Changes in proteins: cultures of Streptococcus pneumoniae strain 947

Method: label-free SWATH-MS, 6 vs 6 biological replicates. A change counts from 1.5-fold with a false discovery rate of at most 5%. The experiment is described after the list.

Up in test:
{"gene or accession": "galT", "protein": "Galactose-1-phosphate uridylyltransferase", "factor": "14×"}
{"gene or accession": "WP_000047000.1", "protein": "galactokinase", "factor": "14×"}
{"gene or accession": "WP_000029272.1", "protein": "galactose-6-phosphate isomerase subunit LacA", "factor": "5.3×"}
{"gene or accession": "WP_001216910.1", "protein": "galactose-6-phosphate isomerase subunit LacB", "factor": "5.2×"}
{"gene or accession": "WP_000212522.1", "protein": "LacI family DNA-binding transcriptional regulator", "factor": "5.1×"}
{"gene or accession": "WP_001229139.1", "protein": "tagatose-bisphosphate aldolase", "factor": "4.7×"}
{"gene or accession": "WP_078142395.1", "protein": "PTS sugar transporter subunit IIA", "factor": "4.5×"}
{"gene or accession": "WP_000590563.1", "protein": "PTS sugar transporter subunit IIB", "factor": "4.3×"}
{"gene or accession": "WP_000338733.1", "protein": "PTS galactitol transporter subunit IIC", "factor": "4×"}
{"gene or accession": "WP_000604272.1", "protein": "tagatose-6-phosphate kinase", "factor": "3.7×"}
{"gene or accession": "WP_000649161.1", "protein": "alcohol dehydrogenase AdhP", "factor": "2.9×"}
{"gene or accession": "WP_000136861.1", "protein": "PTS mannose/fructose/sorbose transporter family subunit IID", "factor": "2.8×"}
{"gene or accession": "WP_000021975.1", "protein": "PTS mannose transporter subunit IIAB", "factor": "2.4×"}
{"gene or accession": "WP_000537365.1", "protein": "sodium:solute symporter", "factor": "2.3×"}
{"gene or accession": "WP_001156541.1", "protein": "UDP-glucose 4-epimerase GalE", "factor": "2.3×"}
{"gene or accession": "WP_001284128.1", "protein": "phosphopantothenoylcysteine decarboxylase", "factor": "2.2×"}
{"gene or accession": "WP_001042500.1", "protein": "N-acetylmuramoyl-L-alanine amidase family protein", "factor": "2.2×"}
{"gene or accession": "WP_000191784.1", "protein": "V-type ATP synthase subunit A", "factor": "2.2×"}
{"gene or accession": "WP_000654135.1", "protein": "N-acetylneuraminate lyase", "factor": "2.1×"}
{"gene or accession": "WP_001288289.1", "protein": "pyruvate formate lyase-activating protein", "factor": "2.1×"}
{"gene or accession": "WP_000915928.1", "protein": "NAD(P)H-dependent oxidoreductase", "factor": "2×"}
{"gene or accession": "WP_000917600.1", "protein": "DeoR/GlpR transcriptional regulator", "factor": "2×"}
{"gene or accession": "WP_000903548.1", "protein": "SIS domain-containing protein", "factor": "1.9×"}
{"gene or accession": "WP_000248712.1", "protein": "Gfo/Idh/MocA family oxidoreductase", "factor": "1.9×"}
{"gene or accession": "WP_000673689.1", "protein": "NAD(P)H-dependent oxidoreductase", "factor": "1.9×"}
{"gene or accession": "WP_001281524.1", "protein": "N-acetylneuraminate lyase", "factor": "1.8×"}
{"gene or accession": "WP_000196555.1", "protein": "beta-galactosidase", "factor": "1.8×"}
{"gene or accession": "WP_000260642.1", "protein": "formate C-acetyltransferase", "factor": "1.8×"}
{"gene or accession": "WP_000167755.1", "protein": "acetate kinase", "factor": "1.7×"}
{"gene or accession": "WP_000949239.1", "protein": "hypothetical protein", "factor": "1.7×"}
{"gene or accession": "WP_000386622.1", "protein": "PTS beta-glucoside transporter subunit IIBCA", "factor": "1.7×"}
{"gene or accession": "WP_000649422.1", "protein": "galactose mutarotase", "factor": "1.7×"}
{"gene or accession": "WP_000850938.1", "protein": "protein DpnD", "factor": "1.7×"}
{"gene or accession": "WP_000599107.1", "protein": "ribosome-associated translation inhibitor RaiA", "factor": "1.7×"}
{"gene or accession": "WP_000120709.1", "protein": "L-lactate oxidase", "factor": "1.6×"}
{"gene or accession": "WP_000143443.1", "protein": "purine-nucleoside phosphorylase", "factor": "1.6×"}
{"gene or accession": "WP_000268654.1", "protein": "CBS domain-containing protein", "factor": "1.6×"}
{"gene or accession": "WP_000206761.1", "protein": "carboxymuconolactone decarboxylase family protein", "factor": "1.6×"}
{"gene or accession": "WP_000649468.1", "protein": "alcohol dehydrogenase", "factor": "1.6×"}
{"gene or accession": "WP_000078473.1", "protein": "N-acetylmannosamine-6-phosphate 2-epimerase", "factor": "1.6×"}
{"gene or accession": "WP_001836192.1", "protein": "tetratricopeptide repeat protein", "factor": "1.6×"}
{"gene or accession": "WP_000021543.1", "protein": "methionine--tRNA ligase", "factor": "1.6×"}
{"gene or accession": "WP_000033099.1", "protein": "phosphopentomutase", "factor": "1.6×"}
{"gene or accession": "cmk", "protein": "Cytidylate kinase", "factor": "1.6×"}
{"gene or accession": "WP_000699488.1", "protein": "phosphopantothenate--cysteine ligase", "factor": "1.6×"}
{"gene or accession": "glgC", "protein": "Glucose-1-phosphate adenylyltransferase", "factor": "1.5×"}
{"gene or accession": "WP_001032485.1", "protein": "YSIRK-type signal peptide-containing protein", "factor": "1.5×"}
{"gene or accession": "atpB", "protein": "V-type ATP synthase beta chain", "factor": "1.5×"}
{"gene or accession": "WP_000738371.1", "protein": "extracellular solute-binding protein", "factor": "1.5×"}
{"gene or accession": "WP_001040907.1", "protein": "hypothetical protein", "factor": "1.5×"}

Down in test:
{"gene or accession": "WP_000249550.1", "description": "type II/IV secretion system protein", "factor": "9.1×"}
{"gene or accession": "WP_000199383.1", "description": "NADP-dependent glyceraldehyde-3-phosphate dehydrogenase", "factor": "6.9×"}
{"gene or accession": "WP_000565531.1", "description": "ABC transporter ATP-binding protein", "factor": "6.8×"}
{"gene or accession": "WP_000866065.1", "description": "response regulator transcription factor", "factor": "5.7×"}
{"gene or accession": "WP_012386898.1", "description": "bacteriocin-associated integral membrane family protein", "factor": "5.6×"}
{"gene or accession": "WP_000362880.1", "description": "sensor histidine kinase", "factor": "4.9×"}
{"gene or accession": "WP_000738623.1", "description": "prepilin-type N-terminal cleavage/methylation domain-containing protein", "factor": "4.4×"}
{"gene or accession": "WP_000705304.1", "description": "DNA-protecting protein DprA", "factor": "4.1×"}
{"gene or accession": "comB", "description": "Transport protein ComB", "factor": "3.9×"}
{"gene or accession": "WP_001180421.1", "description": "FtsX-like permease family protein", "factor": "3.6×"}
{"gene or accession": "WP_000728637.1", "description": "efflux RND transporter periplasmic adaptor subunit", "factor": "3.4×"}
{"gene or accession": "WP_000282467.1", "description": "single-stranded DNA-binding protein", "factor": "3.4×"}
{"gene or accession": "WP_000811482.1", "description": "ABC transporter ATP-binding protein", "factor": "3×"}
{"gene or accession": "WP_000668272.1", "description": "peptide cleavage/export ABC transporter", "factor": "2.6×"}
{"gene or accession": "WP_012386583.1", "description": "phosphoribosylaminoimidazolesuccinocarboxamide synthase", "factor": "2.3×"}
{"gene or accession": "WP_000587444.1", "description": "bifunctional riboflavin kinase/FAD synthetase", "factor": "2.3×"}
{"gene or accession": "WP_000895292.1", "description": "ABC transporter ATP-binding protein", "factor": "2.1×"}
{"gene or accession": "WP_000361173.1", "description": "phosphoribosylformylglycinamidine synthase", "factor": "2.1×"}
{"gene or accession": "xpt", "description": "Xanthine phosphoribosyltransferase", "factor": "2.1×"}
{"gene or accession": "WP_001085463.1", "description": "recombinase RecA", "factor": "2.1×"}
{"gene or accession": "WP_001245377.1", "description": "ABC transporter permease", "factor": "2×"}
{"gene or accession": "WP_000167081.1", "description": "bifunctional phosphoribosylaminoimidazolecarboxamide formyltransferase/IMP cyclohydrolase", "factor": "1.9×"}
{"gene or accession": "cinA", "description": "Putative competence-damage inducible protein", "factor": "1.9×"}
{"gene or accession": "WP_000671113.1", "description": "DEAD/DEAH box helicase", "factor": "1.9×"}
{"gene or accession": "purM", "description": "Phosphoribosylformylglycinamidine cyclo-ligase", "factor": "1.8×"}
{"gene or accession": "WP_000805601.1", "description": "5-(carboxyamino)imidazole ribonucleotide mutase", "factor": "1.8×"}
{"gene or accession": "guaC", "description": "GMP reductase", "factor": "1.8×"}
{"gene or accession": "WP_000220633.1", "description": "amidophosphoribosyltransferase", "factor": "1.7×"}
{"gene or accession": "WP_000054195.1", "description": "ABC transporter ATP-binding protein", "factor": "1.6×"}
{"gene or accession": "WP_000842560.1", "description": "peptide ABC transporter substrate-binding protein", "factor": "1.6×"}
{"gene or accession": "WP_000099025.1", "description": "5-(carboxyamino)imidazole ribonucleotide synthase", "factor": "1.6×"}
{"gene or accession": "WP_000610745.1", "description": "adenylosuccinate lyase", "factor": "1.6×"}
{"gene or accession": "WP_000219938.1", "description": "DegV family protein", "factor": "1.5×"}

The two groups: galactose vs glucose as sugar in RPMI. Streptococcus pneumoniae strain 947 was grown to early exponential phase in chemically defined RPMI with 0.5% galactose or 0.5% glucose, and whole-cell proteins were quantified by SWATH mass spectrometry. Glucose is the preferred sugar and represses alternative catabolic pathways; galactose is metabolised through the Leloir pathway and the tagatose-6-phosphate pathway.

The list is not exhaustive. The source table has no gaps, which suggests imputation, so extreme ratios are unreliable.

Galactose induces galactokinase and GalT of the Leloir pathway most strongly, together with LacA/LacB, tagatose-6-phosphate kinase, tagatose-bisphosphate aldolase, a LacI-family regulator and galactose-type PTS subunits. Proteins higher in glucose medium include much of the competence machinery (ComB, DprA, a prepilin-like protein, a type II/IV secretion protein, single-stranded DNA-binding protein and RecA) and de novo purine synthesis enzymes, suggesting natural competence was more active in glucose cultures.